# Gfm2 – Ribosome-releasing factor 2, mitochondrial in Rattus norvegicus [Q5BJP6]

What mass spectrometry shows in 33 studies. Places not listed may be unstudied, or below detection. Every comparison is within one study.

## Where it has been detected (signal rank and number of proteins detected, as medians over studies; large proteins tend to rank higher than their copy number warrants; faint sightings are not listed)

- Sertoli cells | #1200 of 4400 (1 study)
- spermatocytes | #1400 of 4300 (1 study)
- spermatids | #1400 of 4200 (1 study)
- R28 cells | #1500 of 4200 (1 study)
- left ventricle | #1800 of 5400 (1 study)
- heart ventricle | #1200 of 2100 (1 study)
- right ventricle | #2000 of 5300 (1 study)
- heart | #2200 of 6400 (3 studies, 1400 to 2900)
- lateral septum | #1700 of 3800 (1 study)
- heart left ventricle | #1700 of 3400 (3 studies, 1500 to 1900)
- oligodendrocyte precursor cells | #1900 of 3400 (1 study)
- spinal cord | #2500 of 6200 (3 studies, 1700 to 3200)
- nucleus accumbens | #2200 of 4600 (1 study)
- right atrium | #2500 of 5700 (1 study)
- atrial cardiomyocytes | #2200 of 4400 (1 study)
- kidney tubules | #2600 of 5900 (1 study)
- left atrium | #2600 of 5600 (1 study)
- INS-1 cells | #2600 of 5000 (1 study)
- liver | #2200 of 3500 (5 studies, 1500 to 3800)
- cardiomyocytes | #2800 of 5500 (1 study)
- hippocampus | #3600 of 8500 (2 studies, 2700 to 4600)
- INS-1E cells | #4200 of 10000 (1 study)
- brain | #3200 of 5800 (2 studies, 1800 to 4600)
- glomerulus | #3300 of 6200 (1 study)
- frontal cortex | #3500 of 6700 (1 study)
- kidney | #4000 of 7600 (2 studies, 3600 to 4500)
- cerebellum molecular layer | #3400 of 5100 (1 study)
- neurointermediate lobe of pituitary | #5200 of 7800 (1 study)

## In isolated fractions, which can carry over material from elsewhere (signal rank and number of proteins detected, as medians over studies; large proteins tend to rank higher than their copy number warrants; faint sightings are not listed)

- INS-1E cells, membranes | #2500 of 9300 (1 study)

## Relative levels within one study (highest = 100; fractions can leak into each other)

- left ventricle 100, right ventricle 83, right atrium 52, left atrium 46
- fractions of INS-1E cells: membranes 100, whole 45, nucleus 20, cytoplasm 4

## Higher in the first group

- 7-day myotubes vs undifferentiated myoblasts [membrane-enriched fraction of rat L6 myoblast cell line differentiated into myotubes]: 1.4-fold (n=3)

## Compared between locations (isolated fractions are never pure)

- synaptic vesicle fraction vs synaptosome fraction [Rattus norvegicus brain]: 2.2-fold higher (n=3)
- cytoplasm vs total lysate [Rattus norvegicus INS-1E cells]: 16-fold lower (n=3)
- membrane fraction vs total lysate [Rattus norvegicus INS-1E cells]: 1.7-fold higher (n=3)
- nucleus vs total lysate [Rattus norvegicus INS-1E cells]: 2.3-fold lower (n=3)
- left atrium vs left ventricle [heart tissue of rats]: 2.2-fold lower (n=3)
- right atrium vs right ventricle [heart tissue of rats]: 1.6-fold lower (n=3)